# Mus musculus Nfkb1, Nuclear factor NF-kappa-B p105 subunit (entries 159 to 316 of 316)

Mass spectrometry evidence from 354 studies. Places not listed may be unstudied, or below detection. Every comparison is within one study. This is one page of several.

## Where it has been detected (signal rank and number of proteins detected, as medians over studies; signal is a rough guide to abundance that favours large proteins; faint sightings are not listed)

intestine; rank 3700 of 7800 (2 studies, 2800 to 4700)
proximal colon; rank 3300 of 5900 (1 study)
pelvis; rank 3400 of 6100 (1 study)
Paneth cells; rank 2900 of 4600 (1 study)
tenocytes; rank 3400 of 6200 (1 study)
skin fibroblasts; rank 3200 of 5400 (1 study)
embryo; rank 3300 of 5700 (1 study)
dorsal root ganglion; rank 4100 of 8800 (2 studies, 3700 to 4600)
Paneth cells (Mus musculus with Salmonella enterica); rank 3000 of 4600 (1 study)
pancreatic cancer cells; rank 3700 of 7100 (1 study)
adipose tissue; rank 3600 of 6500 (1 study)
neuroblastoma tumor; rank 4100 of 8200 (2 studies, 3600 to 4600)
lung adenocarcinoma cells; rank 3400 of 5500 (1 study)
aorta; rank 3200 of 4800 (1 study)
head; rank 3500 of 5800 (1 study)
Hoxb8 progenitor cells; rank 3200 of 4800 (1 study)
brain; rank 4100 of 8000 (4 studies, 2900 to 6100)
skeletal muscle; rank 4100 of 7500 (2 studies, 3500 to 4600)
large intestine; rank 4000 of 7300 (1 study)
BV-2 cells; rank 3700 of 6200 (3 studies, 2100 to 3700)
pancreas; rank 4100 of 7400 (2 studies, 3900 to 4200)
embryo head; rank 4100 of 7400 (1 study)
MEF cells; rank 3400 of 5100 (1 study)
embryonic stem cells; rank 4100 of 7200 (7 studies, 2500 to 5300)
kidney; rank 4000 of 6700 (11 studies, middle half 2600 to 4500)
pancreatic epithelial cells; rank 3600 of 5400 (1 study)
pancreatic cancer organoids; rank 3500 of 5100 (1 study)
spinal cord stem cell cultures; rank 4400 of 7700 (1 study)
gonadal adipose tissue; rank 4000 of 6400 (1 study)
pluripotent stem cells; rank 4200 of 7000 (1 study)
hepatocytes; rank 4300 of 7100 (2 studies, 3700 to 4800)
hematopoietic progenitor cells; rank 4100 of 6600 (1 study)
striatum; rank 4900 of 8800 (1 study)
CGR8 cells; rank 4200 of 6000 (1 study)
hippocampus; rank 4500 of 6600 (2 studies, 3100 to 5800)
MIN6 cells; rank 5200 of 8300 (1 study)
spinal cord; rank 4700 of 6900 (1 study)
hepatoma cells; rank 5600 of 8600 (1 study)
hippocampal neurons; rank 5400 of 8000 (1 study)
cortical neurons; rank 5700 of 8600 (1 study)
thalamus; rank 5800 of 8800 (1 study)
cerebral cortex; rank 6000 of 8600 (1 study)
primary neurons; rank 6200 of 9200 (1 study)

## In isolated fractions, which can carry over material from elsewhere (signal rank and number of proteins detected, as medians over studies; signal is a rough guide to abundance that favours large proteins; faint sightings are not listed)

bone marrow, membranes; rank 540 of 8500 (1 study)
bone marrow, cytoplasm; rank 980 of 7300 (1 study)
8661 pancreatic cancer cells, culture medium; rank 620 of 2600 (1 study)
induced regulatory T cells, cell surface; rank 660 of 2400 (1 study)
lung, nuclear extract; rank 1400 of 7400 (1 study)

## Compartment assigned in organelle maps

cytoplasm; liver
nucleus; RAW264.7 cells
cytosol; RAW264.7 cells

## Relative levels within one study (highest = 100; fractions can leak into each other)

spleen 100, lung 42, thymus 42
cultured microglia 100, microglia 41, BV-2 cells 29
liver 100, kidney 82, brain 53
lung 100, spleen 74, small intestine 74, bone marrow 67, down to liver 38
sciatic nerve 100, dorsal root ganglion 68, paw skin 63, dorsal spinal cord 29
fractions of 4T1 cells: large extracellular vesicles 100, blebbisomes 75, small extracellular vesicles 53, 2800 g pellet 42, down to motile vesicles 35

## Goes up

LPS + IL-4 stimulation vs naive [primary B cells from mouse lymph nodes, activated in culture]: 1.7× (n=3)
activated vs naive [primary B cells from mouse lymph nodes]: 1.8× (n=3)
LPS and IL-4 (24 h) vs naive [CD19+ B cells sorted from lymph nodes of adult C57BL/6 mice]: 1.6× (n=3)
anti-CD40 (40 h) vs naive [B cells purified from lymph nodes of adult C57BL/6 mice]: 1.6× (n=3)
anti-IgM (40 h) vs naive [B cells purified from lymph nodes of adult C57BL/6 mice]: 2.3× (n=3)
anti-IgM + anti-CD40 (40 h) vs naive [B cells purified from lymph nodes of adult C57BL/6 mice]: 1.9× (n=3)
anti-IgM + anti-CD40 + IL-4 (40 h) vs naive [B cells purified from lymph nodes of adult C57BL/6 mice]: 2.1× (n=3)
anti-IgM + IL-4 (40 h) vs naive [B cells purified from lymph nodes of adult C57BL/6 mice]: 1.6× (n=3)
24 h anti-CD3/CD28 activation vs resting, wild type [naive CD4 T cells sorted from lymph nodes of mice]: 2.5× (n=3)
CD3/CD28 stimulation for 48 h vs not stimulated, Foxk1 knockout [CD8+ T cells from wild-type mice]: 2× (n=4)
Clpp knockout vs control, both with non-targeting siRNA [immortalized mouse embryonic fibroblasts]: 1.5× (n=3)
Clpp knockout plus Lonp1 knockdown vs control [immortalized mouse embryonic fibroblasts]: 1.5× (n=3)
wild-type LSD1 rescue vs Lsd1 knockout [mouse CCE embryonic stem cells]: 1.8× (n=4)
catalytic-mutant LSD1 (A540E/K662A) rescue vs Lsd1 knockout [mouse CCE embryonic stem cells]: 1.4× (n=4)
96 h vs 0 h [mouse embryonic stem cell-derived gastruloids]: 2.1× (n=3)
120 h vs 0 h [mouse embryonic stem cell-derived gastruloids]: 1.9× (n=3)
day 4 neutrophils vs day 0 progenitors, control cells [neutrophils differentiated from mouse Hoxb8 cells for 4 days vs mouse Hoxb8 cell-derived progenitors, before differentiation]: 1.8× (n=3)
LPS (24 h) vs untreated, in wild type cells [immortalized adult-derived mouse microglial (IMG) cells]: 2.1× (n=3)
LPS (24 h) vs untreated, in Kdm5b knockout cells [immortalized adult-derived mouse microglial (IMG) cells]: 2× (n=3)
LPS (6 h) vs untreated [immortalised bone marrow-derived macrophages (iBMDM) from mice, control sgRNA]: 1.6× (n=4)
LPS (12 h) vs untreated [immortalised bone marrow-derived macrophages (iBMDM) from mice, control sgRNA]: 1.8× (n=4)
extracellular Kdo2-lipid A (1 ng/mL, 24 h) vs untreated [immortalized bone-marrow-derived macrophages from mice]: 1.6× (n=3)
LPS (24 h) vs untreated [immortalized mouse macrophages (wild type)]: 1.8× (n=3)
LPS (24 h) vs untreated, in MARCKS knockout cells [immortalized mouse macrophages with CRISPR MARCKS knockout]: 2.3× (n=3)
unilateral ureteral obstruction vs sham operation [kidney of adult mice]: quantified only in UUO (n=5)
ethanol vs untreated, in wild-type cells [mouse kidney medullary (KM) cells]: 2.3× (n=3)
ethanol vs untreated, in Bbs4 knockout cells [mouse kidney medullary (KM) cells]: 2.1× (n=3)
hepatocyte-specific Atg7 knockout vs control [cytoplasmic fraction of livers from 3-month-old C57BL/6 mice]: 2.7×
HCC recurrence vs no recurrence [distant normal liver tissue of mice with hepatocellular carcinoma]: 2.3× (n=7)
Neisseria OMVs (50 µg/mL, 24 h) vs PBS [mouse macrophages in culture]: 2.2× (n=3)
CpG vs mock [MutuDC dendritic cell line from mouse]: 1.7× (n=3)
24 h activation with anti-CD3/CD28 vs resting, young mice [naive CD4+ T cells purified from spleens of mice]: 1.9× (n=3)
LPS vs untreated, in ROSA control knockout cells [RAW264.7-Dox-Cas9 mouse macrophage cells with Cas9 induced by doxycycline]: 1.7× (n=3)
zygotene vs leptotene spermatocytes [sorted male germ cells from mouse testis]: 3.8× (n=3)
4 weeks vs 1 week of age [spleen of C57BL/6J mice]: 2.2× (n=10)

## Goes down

TLR9 ligand added vs none, in wild-type B cells stimulated with anti-IgM and anti-CD40 [splenic CD23+ B cells from mice, purified and stimulated in vitro]: 1.9× (n=4)
TLR9 ligand added vs none, in Rock1 knockout B cells stimulated with anti-IgM and anti-CD40 [splenic CD23+ B cells from mice, purified and stimulated in vitro]: 1.9× (n=4)
PD184352 (2 uM) vs no inhibitor, both GP33-stimulated for 24 h [CD8 T cells sorted from lymph nodes of P14 TCR-transgenic mice after in vitro peptide stimulation]: 2.4× (n=3)
wild-type C. rodentium-attached cells (6 dpi) vs uninfected [EpCAM+ colonic epithelial cells sorted from distal colon of C57BL/6 mice]: 2.4× (n=3)
CRM12 C. rodentium-attached cells (6 dpi) vs uninfected [EpCAM+ colonic epithelial cells sorted from distal colon of C57BL/6 mice]: 2× (n=3)
C. rodentium-attached vs non-attached cells, wild-type infection at 6 dpi [EpCAM+ colonic epithelial cells sorted from distal colon of C57BL/6 mice]: 1.9× (n=3)
C. rodentium-attached vs non-attached cells, CRM12 infection at 6 dpi [EpCAM+ colonic epithelial cells sorted from distal colon of C57BL/6 mice]: 1.6× (n=3)
ZNG1 mutant vs wild type, both with Beng50 [cultured mouse cells with mutant ZNG1 vs cultured mouse cells with wild-type ZNG1]: 1.7× (n=4)
48 h of epiblast-like cell induction vs untreated [mouse embryonic stem cells (E14TG2a) differentiated towards epiblast-like cells]: 1.8× (n=4)
Lsd1 knockout vs wild type [mouse CCE embryonic stem cells]: 1.6× (n=4)
epiblast-like cells (48 h differentiation) vs naive embryonic stem cells, both wild type [epiblast-like cells differentiated for 48 h from mouse J1 embryonic stem cells vs naive mouse J1 embryonic stem cells cultured in 2i/LIF]: 1.7× (n=3)
48 h vs 0 h [mouse embryonic stem cell-derived gastruloids]: quantified only in 0 h (n=3)
extracellular lipid IVa vs extracellular Kdo2-lipid A (1 ng/mL, 24 h) [immortalized bone-marrow-derived macrophages from mice]: 1.5× (n=3)
Slc6a6 (TauT) knockout vs wild type [Lin-negative leukemia stem cells sorted from spleens of leukemic mice]: 2.4× (n=5)
low arginine vs normal arginine medium, both with GCN2iB [mouse MBEC4 brain microvascular endothelial cells]: 1.6× (n=3)
osmotic stress (sucrose 450 mosm/L, 24 h) vs control medium, both Bpgm knockdown [mouse embryonic fibroblast (MEF) cells]: 1.7× (n=5)
tirapazamine-resistant subline (kept in 5 µM tirapazamine) vs parental line [mouse MH22a hepatoma cells]: 1.3× (n=3)
early pachytene vs zygotene spermatocytes [sorted male germ cells from mouse testis]: 2.6× (n=3)
cold (5 °C) vs thermoneutral (30 °C), 3 weeks [subcutaneous white adipose tissue of male C57BL/6J mice]: 1.5× (n=5)

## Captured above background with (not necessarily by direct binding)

wild-type Emu enhancer bait vs Emu enhancer with reversed CORE sequence bait [DNA pull-downs from nuclear extracts of mouse 38B9 pre-B lymphoma cells]: 3× (n=6)
CD5-OST pull-down vs wild-type control pull-down, not stimulated [Strep-Tactin pull-downs from short-term expanded primary CD4+ T cells of mice]: 5.4× (n=3)
CD5-OST pull-down vs wild-type control pull-down, anti-CD3 and anti-CD4 stimulation for 30 s [Strep-Tactin pull-downs from short-term expanded primary CD4+ T cells of mice]: 3.2× (n=3)
CD5-OST pull-down vs wild-type control pull-down, anti-CD3 and anti-CD4 stimulation for 120 s [Strep-Tactin pull-downs from short-term expanded primary CD4+ T cells of mice]: 3.8× (n=3)
CD5-OST pull-down vs wild-type control pull-down, anti-CD3 and anti-CD4 stimulation for 300 s [Strep-Tactin pull-downs from short-term expanded primary CD4+ T cells of mice]: 3.8× (n=3)
R3 peptide pull-down vs A3 control peptide pull-down [pull-downs with biotinylated peptides from sciatic nerve axoplasm of mice]: quantified only in R3 peptide (n=3)

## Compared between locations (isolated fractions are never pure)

MoVes vs large EVs [extracellular vesicles from mouse 4T1 breast cancer cells]: 3.3× lower (n=3)
dorsal spinal cord vs dorsal root ganglia [Mus musculus]: 2.4× lower (n=6)
BFP-positive vs reporter-negative cells [FACS-sorted cells from mouse embryonic stem cell-derived gastruloids]: 3× higher (n=3)
RFP-positive vs reporter-negative cells [FACS-sorted cells from mouse embryonic stem cell-derived gastruloids]: 4.9× higher (n=3)
kidney vs brain [Mus musculus]: 1.5× higher (n=2)
kidney vs liver, ZT4 [Mus musculus nuclear extract]: 1.6× lower (n=3)
liver vs brain [Mus musculus]: 1.9× higher (n=2)
lung vs kidney [Mus musculus]: quantified only in lung (n=3)
lung vs liver, ZT7 [Mus musculus nuclear extract]: 2.7× higher (n=3)
lung vs liver, ZT10 [Mus musculus nuclear extract]: 2.5× higher (n=3)
pDC vs cDC2 [Mus musculus]: 1.7× lower (n=4)
preCFU-E vs preMegE, both wild type [Mus musculus]: 1.8× lower (n=3)
TIS vs parental cell lysate [Mus musculus T-cell blasts]: 2.5× lower (n=3)
exosomes vs parental cell lysate [Mus musculus T-cell blasts]: 2× lower (n=3)
tendon vs central muscle [soleus muscle of mice, dissected into parts]: 4.1× higher (n=4)
tendon vs muscle-tendon junction [soleus muscle of mice, dissected into parts]: 2.1× higher (n=4)
thymus vs spleen [Mus musculus]: 2.7× lower (n=3)

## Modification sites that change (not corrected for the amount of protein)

S447 phosphorylation (P25799): dexamethasone vs untreated, both insulin-stimulated [mouse 3T3-L1 adipocytes differentiated in culture]: 1.6× lower (n=4)
S447 phosphorylation (P25799): TNF vs untreated, both insulin-stimulated [mouse 3T3-L1 adipocytes differentiated in culture]: 2.2× higher (n=4)
S447 phosphorylation (P25799): dexamethasone vs untreated, both unstimulated [mouse 3T3-L1 adipocytes differentiated in culture]: 1.8× lower (n=4)
S447 phosphorylation (P25799): TNF vs untreated, both unstimulated [mouse 3T3-L1 adipocytes differentiated in culture]: 1.8× higher (n=4)
S447 phosphorylation (P25799): JAK2 V617F vs wild-type JAK2, both untreated [mouse Ba/F3 pro-B cells expressing JAK2]: 1.5× higher (n=4)
S447 phosphorylation (P25799): EPO vs untreated, wild-type JAK2 [mouse Ba/F3 pro-B cells expressing JAK2]: 1.8× lower (n=4)
S447 phosphorylation (P25799): Ybx1 shRNA knockdown vs non-targeting shRNA [mouse Ba/F3 pro-B cells expressing JAK2 V617F]: 1.6× lower (n=4)
S447 phosphorylation (P25799): quizartinib (24 h) vs untreated [mouse Ba/F3 cells expressing FLT3-ITD with the insertion in the juxtamembrane domain]: 1.6× higher (n=4)
S447 phosphorylation (P25799): 72 h of epiblast-like cell induction vs untreated [mouse embryonic stem cells (E14TG2a) differentiated towards epiblast-like cells]: 7.5× lower (n=4)
S452 phosphorylation (P25799): dexamethasone vs untreated, both unstimulated [mouse 3T3-L1 adipocytes differentiated in culture]: 2.7× lower (n=4)
S452 phosphorylation (P25799): JAK2 V617F vs wild-type JAK2, both untreated [mouse Ba/F3 pro-B cells expressing JAK2]: 1.9× higher (n=4)
S452 phosphorylation (P25799): EPO vs untreated, wild-type JAK2 [mouse Ba/F3 pro-B cells expressing JAK2]: 4.7× lower (n=4)
S452 phosphorylation (P25799): 72 h of epiblast-like cell induction vs untreated [mouse embryonic stem cells (E14TG2a) differentiated towards epiblast-like cells]: 3.5× lower (n=4)
S897 phosphorylation (P25799): JAK2 V617F vs wild-type JAK2, both untreated [mouse Ba/F3 pro-B cells expressing JAK2]: 2.1× higher (n=4)
S926 phosphorylation (P25799): JAK2 V617F vs wild-type JAK2, both untreated [mouse Ba/F3 pro-B cells expressing JAK2]: 2.3× higher (n=4)
S940 phosphorylation (P25799): TNF vs untreated, both insulin-stimulated [mouse 3T3-L1 adipocytes differentiated in culture]: 1.7× higher (n=4)
S940 phosphorylation (P25799): JAK2 V617F vs wild-type JAK2, both untreated [mouse Ba/F3 pro-B cells expressing JAK2]: 2.7× higher (n=4)
S944 phosphorylation (P25799): MEK inhibitor vs DMSO [mouse Ba/F3 pro-B cells expressing JAK2 V617F]: 2.9× lower (n=4)
S944 phosphorylation (P25799): 1 h of epiblast-like cell induction vs untreated [mouse embryonic stem cells (E14TG2a) differentiated towards epiblast-like cells]: 10× higher (n=4)
T893 phosphorylation (P25799): JAK2 V617F vs wild-type JAK2, both untreated [mouse Ba/F3 pro-B cells expressing JAK2]: 1.5× higher (n=4)
T942 phosphorylation (P25799): JAK2 V617F vs wild-type JAK2, both untreated [mouse Ba/F3 pro-B cells expressing JAK2]: 2.7× higher (n=4)
T942 phosphorylation (P25799): 4OHT induction of cRAF-ErT2 (2 h) vs non-induced, both with DMSO [Erk1-knockout, Erk2-null mouse embryonic stem cells expressing analogue-sensitive Erk2 Q103A and inducible cRAF-ErT2]: 2.4× higher (n=3)
Y238 phosphorylation (P25799): TCR stimulation (15 s) vs unstimulated [short-term expanded primary CD4+ T cells from mouse lymph nodes and spleen]: 1.8× lower (n=3)
Y238 phosphorylation (P25799): TCR stimulation (120 s) vs unstimulated [short-term expanded primary CD4+ T cells from mouse lymph nodes and spleen]: 1.6× lower (n=3)